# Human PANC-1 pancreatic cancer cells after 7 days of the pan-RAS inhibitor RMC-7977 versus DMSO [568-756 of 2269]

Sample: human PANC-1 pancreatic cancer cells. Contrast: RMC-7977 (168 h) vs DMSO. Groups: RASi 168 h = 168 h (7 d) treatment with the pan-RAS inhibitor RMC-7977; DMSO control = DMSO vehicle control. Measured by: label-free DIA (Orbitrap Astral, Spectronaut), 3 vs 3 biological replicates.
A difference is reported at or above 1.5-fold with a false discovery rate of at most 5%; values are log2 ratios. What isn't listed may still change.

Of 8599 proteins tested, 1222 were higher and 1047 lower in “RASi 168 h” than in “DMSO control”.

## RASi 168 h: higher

| gene | protein id | log2 fold change | consistent replicates |
| --- | --- | --- | --- |
| SCARB2 | Q14108 | +1.3 | 3/3 |
| CLN5 | O75503 | +1.3 | 3/3 |
| NDUFA6 | P56556 | +1.3 | 3/3 |
| CD58 | P19256 | +1.3 | 3/3 |
| NAXD | Q8IW45 | +1.3 | 3/3 |
| CRISPLD2 | Q9H0B8 | +1.3 | 3/3 |
| SERPINB9 | P50453 | +1.3 | 3/3 |
| CCDC127 | Q96BQ5 | +1.3 | 3/3 |
| TMCO4 | Q5TGY1 | +1.3 | 3/3 |
| NIPSNAP3A | Q9UFN0 | +1.3 | 3/3 |
| ABHD17B | Q5VST6 | +1.3 | 3/3 |
| CCNDBP1 | O95273 | +1.3 | 3/3 |
| LYRM7 | Q5U5X0 | +1.3 | 3/3 |
| FLVCR2 | Q9UPI3 | +1.3 | 3/3 |
| NDUFA11 | Q86Y39 | +1.3 | 3/3 |
| AGTRAP | Q6RW13 | +1.3 | 3/3 |
| LAMP2 | P13473 | +1.3 | 3/3 |
| TAGLN | Q01995 | +1.3 | 3/3 |
| PCDH7 | O60245 | +1.2 | 3/3 |
| PSMB9 | P28065 | +1.2 | 3/3 |
| IQSEC2 | Q5JU85 | +1.2 | 3/3 |
| ARMCX3 | Q9UH62 | +1.2 | 3/3 |
| ALDH6A1 | Q02252 | +1.2 | 3/3 |
| TANGO2 | Q6ICL3 | +1.2 | 3/3 |
| TMCO3 | Q6UWJ1 | +1.2 | 3/3 |
| LAMTOR4 | Q0VGL1 | +1.2 | 3/3 |
| HLA-A | P04439 | +1.2 | 3/3 |
| ENDOG | Q14249 | +1.2 | 3/3 |
| RILPL2 | Q969X0 | +1.2 | 3/3 |
| FADS2 | O95864 | +1.2 | 3/3 |
| VDAC1 | P21796 | +1.2 | 3/3 |
| ANXA4 | P09525 | +1.2 | 3/3 |
| MSMO1 | Q15800 | +1.2 | 3/3 |
| SLC26A6 | Q9BXS9 | +1.2 | 3/3 |
| RHOB | P62745 | +1.2 | 3/3 |
| GSTT2/GSTT2B | P0CG29 | +1.2 | 3/3 |
| COL11A1 | P12107 | +1.2 | 3/3 |
| SYT1 | P21579 | +1.2 | 3/3 |
| EPHX2 | P34913 | +1.2 | 3/3 |
| PCMTD2 | Q9NV79 | +1.2 | 3/3 |
| ACSF2 | Q96CM8 | +1.2 | 3/3 |
| MCFD2 | Q8NI22 | +1.2 | 3/3 |
| AMACR | Q9UHK6 | +1.2 | 3/3 |
| ABCA3 | Q99758 | +1.2 | 3/3 |
| ABHD12 | Q8N2K0 | +1.2 | 3/3 |
| IGF1R | P08069 | +1.2 | 3/3 |
| CRYAB | P02511 | +1.2 | 3/3 |
| TSPO | P30536 | +1.2 | 3/3 |
| GIPC3 | Q8TF64 | +1.2 | 3/3 |
| MBLAC2 | Q68D91 | +1.2 | 3/3 |
| MXRA8 | Q9BRK3 | +1.2 | 3/3 |
| TWSG1 | Q9GZX9 | +1.2 | 3/3 |
| S100A10 | P60903 | +1.2 | 3/3 |
| CCDC85C | A6NKD9 | +1.2 | 3/3 |
| DHCR7 | Q9UBM7 | +1.2 | 3/3 |
| GINM1 | Q9NU53 | +1.2 | 3/3 |
| SIGMAR1 | Q99720 | +1.2 | 3/3 |
| CRIP1 | P50238 | +1.2 | 3/3 |
| AKR1A1 | P14550 | +1.2 | 3/3 |
| SAMM50 | Q9Y512 | +1.2 | 3/3 |
| SLC66A3 | Q8N755 | +1.2 | 3/3 |
| AIG1 | Q9NVV5 | +1.2 | 3/3 |
| LAMTOR3 | Q9UHA4 | +1.2 | 3/3 |
| MINDY4 | Q4G0A6 | +1.2 | 3/3 |
| TPPP | O94811 | +1.2 | 3/3 |
| LIMA1 | Q9UHB6 | +1.2 | 3/3 |
| ALDH5A1 | P51649 | +1.2 | 3/3 |
| CLIC4 | Q9Y696 | +1.2 | 3/3 |
| COLGALT2 | Q8IYK4 | +1.2 | 3/3 |
| BMPR2 | Q13873 | +1.2 | 3/3 |
| APOO | Q9BUR5 | +1.2 | 3/3 |
| BOK | Q9UMX3 | +1.2 | 3/3 |
| ASB9 | Q96DX5 | +1.2 | 3/3 |
| PALM | O75781 | +1.2 | 3/3 |
| SOD2 | P04179 | +1.2 | 3/3 |
| MGST3 | O14880 | +1.2 | 3/3 |
| CMBL | Q96DG6 | +1.2 | 3/3 |
| TMBIM1 | Q969X1 | +1.2 | 3/3 |
| TAPBP | O15533 | +1.2 | 3/3 |
| TFRC | P02786 | +1.2 | 3/3 |
| SLC35F6 | Q8N357 | +1.2 | 3/3 |
| PXDC1 | Q5TGL8 | +1.2 | 3/3 |
| RNF170 | Q96K19 | +1.2 | 3/3 |
| INPP1 | P49441 | +1.2 | 3/3 |
| IDH2 | P48735 | +1.2 | 3/3 |
| CDKN2C | P42773 | +1.2 | 3/3 |
| DTNB | O60941 | +1.2 | 3/3 |
| PAM | P19021 | +1.2 | 3/3 |
| PSPH | P78330 | +1.2 | 3/3 |
| IRF5 | Q13568 | +1.1 | 3/3 |
| SLC12A9 | Q9BXP2 | +1.1 | 3/3 |
| PTPRM | P28827 | +1.1 | 3/3 |
| REEP6 | Q96HR9 | +1.1 | 3/3 |
| ABRACL | Q9P1F3 | +1.1 | 3/3 |

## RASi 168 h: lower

| gene | accession | log2 fold change | consistent replicates |
| --- | --- | --- | --- |
| POLR3E | Q9NVU0 | -1.1 | 3/3 |
| ASPM | Q8IZT6 | -1.1 | 3/3 |
| SASS6 | Q6UVJ0 | -1.1 | 3/3 |
| KMO | O15229 | -1.1 | 3/3 |
| MSL3 | Q8N5Y2 | -1.1 | 3/3 |
| GTSE1 | Q9NYZ3 | -1.1 | 3/3 |
| CENPF | P49454 | -1.1 | 3/3 |
| NAB1 | Q13506 | -1.1 | 3/3 |
| KANSL1 | Q7Z3B3 | -1.1 | 3/3 |
| DZIP3 | Q86Y13 | -1.1 | 3/3 |
| CISD3 | P0C7P0 | -1.1 | 3/3 |
| BUB1B | O60566 | -1.1 | 3/3 |
| ERCC4 | Q92889 | -1.1 | 3/3 |
| NYNRIN | Q9P2P1 | -1.1 | 3/3 |
| XRCC3 | O43542 | -1.1 | 3/3 |
| PCLAF | Q15004 | -1.1 | 3/3 |
| RECQL4 | O94761 | -1.1 | 3/3 |
| DCAF1 | Q9Y4B6 | -1.1 | 3/3 |
| ZBTB2 | Q8N680 | -1.1 | 3/3 |
| PITPNC1 | Q9UKF7 | -1.1 | 3/3 |
| DALRD3 | Q5D0E6 | -1.1 | 3/3 |
| NTHL1 | P78549 | -1.1 | 3/3 |
| RMI1 | Q9H9A7 | -1.1 | 3/3 |
| CENPS | Q8N2Z9 | -1.1 | 3/3 |
| CEP85L | Q5SZL2 | -1.1 | 2/2 |
| NES | P48681 | -1.1 | 3/3 |
| CKAP2 | Q8WWK9 | -1.1 | 3/3 |
| TOP1MT | Q969P6 | -1.1 | 3/3 |
| ZNF688 | P0C7X2 | -1.1 | 3/3 |
| SDC1 | P18827 | -1.1 | 3/3 |
| MAP2K3 | P46734 | -1.1 | 3/3 |
| RPS6KA4 | O75676 | -1.1 | 3/3 |
| ZNF692 | Q9BU19 | -1.1 | 3/3 |
| NSD2 | O96028 | -1.1 | 3/3 |
| CPAP | Q9HC77 | -1.1 | 3/3 |
| CIP2A | Q8TCG1 | -1.1 | 3/3 |
| SNAPC3 | Q92966 | -1.1 | 3/3 |
| SHCBP1 | Q8NEM2 | -1.1 | 3/3 |
| CHD1 | O14646 | -1.1 | 3/3 |
| DERPC | P0CG12 | -1.1 | 3/3 |
| ERRFI1 | Q9UJM3 | -1.1 | 3/3 |
| F2RL1 | P55085 | -1.1 | 3/3 |
| BEGAIN | Q9BUH8 | -1.1 | 3/3 |
| GRK5 | P34947 | -1.1 | 3/3 |
| ARHGEF1 | Q92888 | -1.1 | 3/3 |
| DDX21 | Q9NR30 | -1.1 | 3/3 |
| ITGAE | P38570 | -1.1 | 3/3 |
| RAB3B | P20337 | -1.1 | 3/3 |
| NOPCHAP1 | Q8N5I9 | -1.1 | 3/3 |
| ERCC6L | Q2NKX8 | -1.1 | 3/3 |
| FUT4 | P22083 | -1.1 | 3/3 |
| TONSL | Q96HA7 | -1.1 | 3/3 |
| NXT1 | Q9UKK6 | -1.1 | 3/3 |
| RBM23 | Q86U06 | -1.1 | 3/3 |
| TNFRSF12A | Q9NP84 | -1.1 | 3/3 |
| POLA2 | Q14181 | -1.1 | 3/3 |
| NCAPD2 | Q15021 | -1.1 | 3/3 |
| IFT56 | A0AVF1 | -1.1 | 3/3 |
| UTP20 | O75691 | -1.1 | 3/3 |
| ZNF593 | O00488 | -1.1 | 3/3 |
| ZNF566 | Q969W8 | -1.1 | 3/3 |
| RBM19 | Q9Y4C8 | -1.0 | 3/3 |
| CENPK | Q9BS16 | -1.0 | 3/3 |
| TNKS | O95271 | -1.0 | 2/2 |
| RIN2 | Q8WYP3 | -1.0 | 3/3 |
| PDSS1 | Q5T2R2 | -1.0 | 2/2 |
| PTPRF | P10586 | -1.0 | 3/3 |
| PBK | Q96KB5 | -1.0 | 3/3 |
| RGS20 | O76081 | -1.0 | 3/3 |
| CEP135 | Q66GS9 | -1.0 | 3/3 |
| MCRS1 | Q96EZ8 | -1.0 | 3/3 |
| SCUBE3 | Q8IX30 | -1.0 | 2/2 |
| SLBP | Q14493 | -1.0 | 3/3 |
| ANLN | Q9NQW6 | -1.0 | 3/3 |
| BCOR | Q6W2J9 | -1.0 | 3/3 |
| KIFC1 | Q9BW19 | -1.0 | 3/3 |
| YRDC | Q86U90 | -1.0 | 3/3 |
| FAM204A | Q9H8W3 | -1.0 | 3/3 |
| GPAT3 | Q53EU6 | -1.0 | 3/3 |
| RAD51AP1 | Q96B01 | -1.0 | 3/3 |
| KPNA2 | P52292 | -1.0 | 3/3 |
| ERCC1 | P07992 | -1.0 | 3/3 |
| KIF14 | Q15058 | -1.0 | 3/3 |
| SIRT6 | Q8N6T7 | -1.0 | 3/3 |
| TOPORS | Q9NS56 | -1.0 | 3/3 |
| THAP11 | Q96EK4 | -1.0 | 3/3 |
| KIF18A | Q8NI77 | -1.0 | 3/3 |
| NCAPH | Q15003 | -1.0 | 3/3 |
| HYLS1 | Q96M11 | -1.0 | 3/3 |
| PKMYT1 | Q99640 | -1.0 | 3/3 |
| TCF3 | P15923 | -1.0 | 3/3 |
| ALX4 | Q9H161 | -1.0 | 3/3 |
| BRCA1 | P38398 | -1.0 | 3/3 |
| PARP2 | Q9UGN5 | -1.0 | 3/3 |
| GAS2L3 | Q86XJ1 | -1.0 | 3/3 |